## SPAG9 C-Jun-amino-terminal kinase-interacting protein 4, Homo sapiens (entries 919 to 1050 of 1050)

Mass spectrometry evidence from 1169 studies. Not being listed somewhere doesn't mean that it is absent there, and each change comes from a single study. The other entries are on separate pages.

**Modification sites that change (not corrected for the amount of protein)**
  S268 phosphorylation (O60271): Salmonella infection (30 min) vs uninfected [human HCT116 cells]: 1.8x higher (n=3)
  S268 phosphorylation (O60271): Salmonella infection (2 h) vs uninfected [human HCT116 cells]: 2.7x higher (n=3)
  S268 phosphorylation (O60271): Salmonella infection for 2 h vs 30 min [human HCT116 cells]: 1.5x higher (n=3)
  S268 phosphorylation (O60271): cisplatin for 24 h vs untreated, V5 control cells [human OVCAR5 ovarian cancer cells]: 1.8x higher (n=4)
  S268 phosphorylation (O60271): cisplatin for 24 h vs untreated, V5-CT45 cells [human OVCAR5 ovarian cancer cells]: 1.7x higher (n=4)
  S268 phosphorylation (O60271): okadaic acid vs untreated [human retinal pigment epithelial cells]: 1.4x higher (n=3)
  S268 phosphorylation (O60271): DYRK1B-SFB overexpression (doxycycline, 36 h) vs DYRK1B control line [human RPE1 epithelial cells]: 1.4x lower (n=2)
  S268 phosphorylation (O60271): 10 µM ALGERNON (72 h) vs untreated [human U251 glioblastoma cells]: 1.7x higher (n=4)
  S272 phosphorylation (O60271): Salmonella infection (30 min) vs uninfected [human HCT116 cells]: 5.3x higher (n=3)
  S272 phosphorylation (O60271): Salmonella infection (2 h) vs uninfected [human HCT116 cells]: 2.9x higher (n=3)
  S272 phosphorylation (O60271): Salmonella infection for 2 h vs 30 min [human HCT116 cells]: 1.7x lower (n=3)
  S272 phosphorylation (O60271): vvDD-IL2 vaccinia virus infection vs mock [human PANC-1 pancreatic carcinoma cells]: 1.4x higher (n=4)
  S279 phosphorylation (O60271): Salmonella infection (30 min) vs uninfected [human HCT116 cells]: 2x higher (n=3)
  S279 phosphorylation (O60271): Salmonella infection (2 h) vs uninfected [human HCT116 cells]: 2.6x higher (n=3)
  S311 phosphorylation (O60271): 4 days vs 0 min of differentiation [human pluripotent stem cells differentiating into cerebral organoids]: 1.6x lower (n=4)
  S311 phosphorylation (O60271): 8 days vs 0 min of differentiation [human pluripotent stem cells differentiating into cerebral organoids]: 1.6x lower (n=4)
  S311 phosphorylation (O60271): LB-100 (4 µM, 12 h) vs untreated [human SW-480 colorectal adenocarcinoma cells]: 5.1x higher (n=4)
  S314 phosphorylation (O60271): 10% serum (10 min) vs untreated [human MIA PaCa-2 cells]: 40x lower (n=4)
  S329 phosphorylation (O60271): hypoxia and glucose deprivation vs normoxia and glucose-replete [human 5637 bladder cancer cells]: quantified only in 5637 normoxia (n=3)
  S329 phosphorylation (O60271): CT45 siRNA vs control siRNA, untreated [human 59M ovarian cancer cells]: 1.6x higher (n=4)
  S329 phosphorylation (O60271): CT45 siRNA vs control siRNA, carboplatin [human 59M ovarian cancer cells]: 1.7x higher (n=4)
  S329 phosphorylation (O60271): MRTX1257 (24 h) vs DMSO [human NCI-H358 lung cancer cells]: 1.5x lower (n=4)
  S329 phosphorylation (O60271): monkeypox virus infection (24 h) vs mock [human foreskin fibroblast HFF-1 cells]: 2.8x higher (n=5)
  S329 phosphorylation (O60271): DYRK1B-SFB overexpression (doxycycline, 36 h) vs DYRK1B control line [human RPE1 epithelial cells]: 1.7x lower (n=2)
  S332 phosphorylation (O60271): MRTX1257 (72 h) vs DMSO [human NCI-H358 lung cancer cells]: 2.1x lower (n=4)
  S332 phosphorylation (O60271): okadaic acid vs untreated [human retinal pigment epithelial cells]: 1.8x lower (n=3)
  S332 phosphorylation (O60271): MRTX1257 (72 h) vs DMSO [human SW837 colorectal cancer cells]: 1.9x lower (n=4)
  S364 phosphorylation (O60271): CRP-XL (10 µg/ml, 5 min) vs resting [washed blood platelets from healthy adult volunteers]: 1.3x lower (n=5)
  S387 phosphorylation (O60271): CT45 siRNA vs control siRNA, untreated [human 59M ovarian cancer cells]: 2.2x lower (n=4)
  S387 and/or S388 and/or S391 phosphorylation (O60271): 10 µM ALGERNON (72 h) vs untreated [human U251 glioblastoma cells]: 2.3x lower (n=4)
  S388 and/or S391 phosphorylation (O60271): CT45 siRNA vs control siRNA, untreated [human 59M ovarian cancer cells]: 2.5x lower (n=4)
  S593 phosphorylation (O60271): kinase-dead DYRK1A(K188R)-SFB vs wild-type DYRK1A-SFB overexpression [human RPE-1 retinal pigment epithelial cells]: 1.5x higher (n=4)
  S594 phosphorylation (O60271): hypoxia and glucose deprivation vs normoxia and glucose-replete [human 5637 bladder cancer cells]: 2.3x lower (n=3)
  S594 phosphorylation (O60271): CRP-XL (10 µg/ml, 5 min) vs resting [washed blood platelets from healthy adult volunteers]: 2.7x higher (n=5)
  S594 phosphorylation (O60271): 10% serum (10 min) vs untreated [human cardiac myocytes (HCM) in culture]: 1.7x lower (n=4)
  S594 phosphorylation (O60271): 10% serum (10 min) vs untreated [human HaCaT cells]: 1.8x higher (n=4)
  S594 phosphorylation (O60271): 10% serum (10 min) vs untreated [human ML-1 cells]: 2.4x higher (n=4)
  S594 phosphorylation (O60271): cisplatin for 24 h vs untreated, V5-CT45 cells [human OVCAR5 ovarian cancer cells]: 2.9x lower (n=4)
  S594 phosphorylation (O60271): DYRK1B-SFB overexpression (doxycycline, 36 h) vs DYRK1B control line [human RPE1 epithelial cells]: 1.4x higher (n=2)
  S594 phosphorylation (O60271): LB-100 (4 µM, 12 h) vs untreated [human SW-480 colorectal adenocarcinoma cells]: 5x higher (n=4)
  S594 phosphorylation (O60271): 10 µM ALGERNON (72 h) vs untreated [human U251 glioblastoma cells]: 1.9x higher (n=4)
  S597 phosphorylation (O60271): 10% serum (10 min) vs untreated [human ML-1 cells]: 24x higher (n=4)
  S705 phosphorylation (O60271): 10% serum (10 min) vs untreated [human DLD-1 cells]: 2x higher (n=4)
  S705 phosphorylation (O60271): 10% serum (10 min) vs untreated [human HaCaT cells]: 2.7x higher (n=4)
  S705 phosphorylation (O60271): 10% serum (10 min) vs untreated [human MIA PaCa-2 cells]: 1.9x higher (n=4)
  S705 phosphorylation (O60271): 10% serum (10 min) vs untreated [human ML-1 cells]: 1.8x higher (n=4)
  S705 phosphorylation (O60271): okadaic acid vs untreated [human retinal pigment epithelial cells]: 1.6x higher (n=3)
  S728 phosphorylation (O60271): 2 µM rosiglitazone vs solvent control [differentiated human SGBS adipocytes at day 12]: 2.9x lower (n=4)
  S728 phosphorylation (O60271): differentiated adipocytes (solvent) vs preadipocytes [differentiated human SGBS adipocytes at day 12 vs human SGBS preadipocytes]: 3.1x higher (n=4)
  S730 phosphorylation (O60271): carboplatin vs untreated, control siRNA [human 59M ovarian cancer cells]: 2.9x lower (n=4)
  S730 phosphorylation (O60271): doxycycline-induced KRAS G12D vs vehicle [human iPSC-derived alveolar epithelial type 2 cells carrying doxycycline-inducible KRAS G12D]: 1.7x higher (n=4)
  S730 phosphorylation (O60271): cisplatin for 24 h vs untreated, V5 control cells [human OVCAR5 ovarian cancer cells]: 2.5x higher (n=4)
  S730 phosphorylation (O60271): cisplatin for 24 h vs untreated, V5-CT45 cells [human OVCAR5 ovarian cancer cells]: 3.8x higher (n=4)
  S730 phosphorylation (O60271): differentiated adipocytes (solvent) vs preadipocytes [differentiated human SGBS adipocytes at day 12 vs human SGBS preadipocytes]: 1.9x higher (n=4)
  S730 phosphorylation (O60271): MRTX1257 (24 h) vs DMSO [human SW837 colorectal cancer cells]: 1.6x higher (n=4)
  S730 phosphorylation (O60271): MRTX1257 (72 h) vs DMSO [human SW837 colorectal cancer cells]: 2.3x higher (n=4)
  S732 phosphorylation (O60271): CRP-XL (10 µg/ml, 5 min) vs resting [washed blood platelets from healthy adult volunteers]: 1.4x lower (n=5)
  S732 phosphorylation (O60271): cisplatin for 24 h vs untreated, V5-CT45 cells [human OVCAR5 ovarian cancer cells]: 11x higher (n=4)
  S732 phosphorylation (O60271): brigatinib (2.5 µM, 1 h) vs untreated [human OVCAR-8 ovarian cancer cells]: 1.6x lower (n=3)
  S733 phosphorylation (O60271): MRTX1257 (24 h) vs DMSO [human NCI-H358 lung cancer cells]: 1.6x higher (n=4)
  S733 phosphorylation (O60271): doxycycline-induced KRAS G12D vs vehicle [human iPSC-derived alveolar epithelial type 2 cells carrying doxycycline-inducible KRAS G12D]: 1.7x higher (n=4)
  S733 phosphorylation (O60271): differentiated adipocytes (solvent) vs preadipocytes [differentiated human SGBS adipocytes at day 12 vs human SGBS preadipocytes]: 1.9x higher (n=4)
  S733 phosphorylation (O60271): MRTX1257 (24 h) vs DMSO [human SW837 colorectal cancer cells]: 1.3x higher (n=4)
  S815 phosphorylation (O60271): RICTOR shRNA vs scrambled shRNA, both not irradiated [human ACHN kidney cancer cells with RICTOR shRNA vs human ACHN kidney cancer cells with scrambled shRNA]: 1.9x higher (n=4)
  S815 phosphorylation (O60271): RICTOR shRNA vs scrambled shRNA, both after ionizing irradiation [human ACHN kidney cancer cells with RICTOR shRNA vs human ACHN kidney cancer cells with scrambled shRNA]: 2.1x higher (n=4)
  S815 phosphorylation (O60271): 1 day vs 0 min of differentiation [human pluripotent stem cells differentiating into cerebral organoids]: 1.4x lower (n=4)
  S815 phosphorylation (O60271): 4 days vs 0 min of differentiation [human pluripotent stem cells differentiating into cerebral organoids]: 2.2x lower (n=4)
  S815 phosphorylation (O60271): 8 days vs 0 min of differentiation [human pluripotent stem cells differentiating into cerebral organoids]: 1.8x lower (n=4)
  S815 phosphorylation (O60271): 10 µM L41 (72 h) vs untreated [human U251 glioblastoma cells]: 2x higher (n=4)
  T217 phosphorylation (O60271): 30 min anti-IgM stimulation vs unstimulated, both with DMSO solvent [human BL-2 Burkitt lymphoma cells]: 1.6x higher (n=2)
  T217 phosphorylation (O60271): CRP-XL (10 µg/ml, 5 min) vs resting [washed blood platelets from healthy adult volunteers]: 2.1x higher (n=5)
  T217 phosphorylation (O60271): 10% serum (10 min) vs untreated [human DLD-1 cells]: 2x higher (n=4)
  T217 phosphorylation (O60271): MRTX1257 (24 h) vs DMSO [human NCI-H358 lung cancer cells]: 1.3x lower (n=4)
  T217 phosphorylation (O60271): 10% serum (10 min) vs untreated [human HaCaT cells]: 1.8x higher (n=4)
  T217 phosphorylation (O60271): brigatinib (2.5 µM, 24 h) vs untreated [human OVCAR-8 ovarian cancer cells]: 1.5x higher (n=3)
  T217 phosphorylation (O60271): USP7 inhibitor (2 h) vs untreated [human retinal pigment epithelial cells]: 3.7x higher (n=3)
  T217 phosphorylation (O60271): USP7 inhibitor (4 h) vs untreated [human retinal pigment epithelial cells]: 3x higher (n=2)
  T217 phosphorylation (O60271): okadaic acid vs untreated [human retinal pigment epithelial cells]: 3.5x higher (n=3)
  T217 phosphorylation (O60271): DYRK1A(WT)-SFB overexpression vs parental [human RPE-1 retinal pigment epithelial cells]: 1.8x lower (n=4)
  T217 phosphorylation (O60271): kinase-dead DYRK1A(K188R)-SFB vs wild-type DYRK1A-SFB overexpression [human RPE-1 retinal pigment epithelial cells]: 1.7x higher (n=4)
  T217 phosphorylation (O60271): 2 µM rosiglitazone vs solvent control [differentiated human SGBS adipocytes at day 12]: 3x higher (n=4)
  T217 phosphorylation (O60271): SCF (8 min) vs untreated [human skin-derived mast cells cultured from skin]: 3.1x higher (n=3)
  T217 phosphorylation (O60271): SCF (30 min) vs untreated [human skin-derived mast cells cultured from skin]: 6.6x higher (n=3)
  T217 phosphorylation (O60271): SCF (8 min) vs untreated [human skin-derived mast cells cultured from foreskin tissue]: 4x higher (n=3)
  T217 phosphorylation (O60271): SCF (30 min) vs untreated [human skin-derived mast cells cultured from foreskin tissue]: 6.6x higher (n=3)
  T217 phosphorylation (O60271): soluble Siglec-9 glycopolypeptide vs vehicle, both with LPS for 5 min [CMAS knockout THP-1 macrophages stimulated with LPS]: 1.7x higher (n=3)
  T217 phosphorylation (O60271): lipid-tethered Siglec-9 glycopolypeptide vs vehicle, both with LPS for 5 min [CMAS knockout THP-1 macrophages stimulated with LPS]: 3.5x higher (n=3)
  T217 phosphorylation (A0A087X2D8): thapsigargin with PERK inhibitor (2 h) vs thapsigargin alone (1 h) [human U2OS cells]: 2.9x lower (n=4)
  T226 phosphorylation (O60271): RICTOR shRNA vs scrambled shRNA, both after ionizing irradiation [human ACHN kidney cancer cells with RICTOR shRNA vs human ACHN kidney cancer cells with scrambled shRNA]: 2.6x higher (n=4)
  T226 phosphorylation (O60271): 30 min anti-IgM stimulation vs unstimulated, both with DMSO solvent [human BL-2 Burkitt lymphoma cells]: 1.6x higher (n=2)
  T226 phosphorylation (O60271): 10% serum (10 min) vs untreated [human BT-474 cells]: 1.6x higher (n=4)
  T226 phosphorylation (O60271): 10% serum (10 min) vs untreated [human HaCaT cells]: 1.7x higher (n=4)
  T226 phosphorylation (O60271): USP7 inhibitor (2 h) vs untreated [human retinal pigment epithelial cells]: 2x higher (n=3)
  T226 phosphorylation (O60271): USP7 inhibitor (4 h) vs untreated [human retinal pigment epithelial cells]: 1.6x higher (n=2)
  T226 phosphorylation (O60271): okadaic acid vs untreated [human retinal pigment epithelial cells]: 2.6x higher (n=3)
  T226 phosphorylation (O60271): 4 days vs 0 min of differentiation [human pluripotent stem cells differentiating into cerebral organoids]: 1.8x lower (n=4)
  T226 phosphorylation (O60271): 8 days vs 0 min of differentiation [human pluripotent stem cells differentiating into cerebral organoids]: 1.3x higher (n=4)
  T226 phosphorylation (O60271): LB-100 (4 µM, 12 h) vs untreated [human SW-480 colorectal adenocarcinoma cells]: 2.9x higher (n=4)
  T276 phosphorylation (O60271): 30 min anti-IgM stimulation vs unstimulated, both with DMSO solvent [human BL-2 Burkitt lymphoma cells]: 1.7x higher (n=2)
  T276 phosphorylation (O60271): 10% serum (10 min) vs untreated [human BT-474 cells]: 1.7x higher (n=4)
  T276 phosphorylation (O60271): 10% serum (10 min) vs untreated [human cardiac myocytes (HCM) in culture]: 1.6x higher (n=4)
  T276 phosphorylation (O60271): 10% serum (10 min) vs untreated [human DLD-1 cells]: 130x higher (n=4)
  T276 phosphorylation (O60271): Salmonella infection (30 min) vs uninfected [human HCT116 cells]: 3.9x higher (n=3)
  T276 phosphorylation (O60271): Salmonella infection (2 h) vs uninfected [human HCT116 cells]: 2.8x higher (n=3)
  T276 phosphorylation (O60271): 8 days vs 0 min of differentiation [human pluripotent stem cells differentiating into cerebral organoids]: 1.6x higher (n=4)
  T276 phosphorylation (O60271): LB-100 (4 µM, 12 h) vs untreated [human SW-480 colorectal adenocarcinoma cells]: 2.7x higher (n=4)
  T292 phosphorylation (O60271): RICTOR shRNA vs scrambled shRNA, both after ionizing irradiation [human ACHN kidney cancer cells with RICTOR shRNA vs human ACHN kidney cancer cells with scrambled shRNA]: 13x higher (n=4)
  T292 phosphorylation (O60271): 10% serum (10 min) vs untreated [human BT-474 cells]: 2x higher (n=4)
  T292 phosphorylation (O60271): 10% serum (10 min) vs untreated [human cardiac myocytes (HCM) in culture]: 17x higher (n=4)
  T292 phosphorylation (O60271): Salmonella infection (30 min) vs uninfected [human HCT116 cells]: 5.1x higher (n=3)
  T292 phosphorylation (O60271): Salmonella infection (2 h) vs uninfected [human HCT116 cells]: 2.9x higher (n=3)
  T292 phosphorylation (O60271): LB-100 (4 µM, 12 h) vs untreated [human SW-480 colorectal adenocarcinoma cells]: 2.6x higher (n=4)
  T292 phosphorylation (O60271): lipid-tethered Siglec-9 glycopolypeptide vs vehicle, both with LPS for 5 min [CMAS knockout THP-1 macrophages stimulated with LPS]: 2.5x higher (n=3)
  T330 phosphorylation (O60271): MRTX1257 (72 h) vs DMSO [human NCI-H358 lung cancer cells]: 2.4x lower (n=4)
  T330 phosphorylation (O60271): DYRK1B-SFB overexpression (doxycycline, 36 h) vs DYRK1B control line [human RPE1 epithelial cells]: 1.8x lower (n=2)
  T348 phosphorylation (O60271): 10% serum (10 min) vs untreated [human DLD-1 cells]: 11x higher (n=4)
  T348 phosphorylation (O60271): 10% serum (10 min) vs untreated [human ML-1 cells]: 4.8x higher (n=4)
  T365 phosphorylation (O60271): okadaic acid vs untreated [human retinal pigment epithelial cells]: 1.4x lower (n=3)
  T365 phosphorylation (O60271): lipid-tethered Siglec-9 glycopolypeptide vs vehicle, both with LPS for 5 min [CMAS knockout THP-1 macrophages stimulated with LPS]: 1.3x lower (n=3)
  T418 phosphorylation (O60271): DYRK1A(WT)-SFB overexpression vs parental [human RPE-1 retinal pigment epithelial cells]: 2x lower (n=4)
  T418 phosphorylation (O60271): kinase-dead DYRK1A(K188R)-SFB vs wild-type DYRK1A-SFB overexpression [human RPE-1 retinal pigment epithelial cells]: 1.9x higher (n=4)
  T418 phosphorylation (O60271): 8 days vs 0 min of differentiation [human pluripotent stem cells differentiating into cerebral organoids]: 1.5x lower (n=4)
  T586 phosphorylation (O60271): 30 min anti-IgM stimulation vs unstimulated, both with DMSO solvent [human BL-2 Burkitt lymphoma cells]: 2.6x lower (n=2)
  T586 phosphorylation (O60271): 10% serum (10 min) vs untreated [human cardiac myocytes (HCM) in culture]: 4.4x lower (n=4)
  T586 phosphorylation (O60271): 10% serum (10 min) vs untreated [human HaCaT cells]: 3.1x lower (n=4)
  T586 phosphorylation (O60271): glucagon vs vehicle [human hepatocellular carcinoma cells, phosphopeptide-enriched]: 2.4x lower (n=4)
  T586 phosphorylation (O60271): LB-100 (4 µM, 12 h) vs untreated [human SW-480 colorectal adenocarcinoma cells]: 2.7x higher (n=4)
  T595 phosphorylation (O60271): hypoxia and glucose deprivation vs normoxia and glucose-replete [human 5637 bladder cancer cells]: 3.1x higher (n=3)
  T595 phosphorylation (O60271): 10% serum (10 min) vs untreated [human HaCaT cells]: 2.7x higher (n=4)
  T595 phosphorylation (O60271): 10% serum (10 min) vs untreated [human HepG2 cells]: 2.1x higher (n=4)
  T595 phosphorylation (O60271): 10% serum (10 min) vs untreated [human ML-1 cells]: 2.2x higher (n=4)
  T595 phosphorylation (O60271): SCF (8 min) vs untreated [human skin-derived mast cells cultured from skin]: quantified only in SCF 8 min (n=3)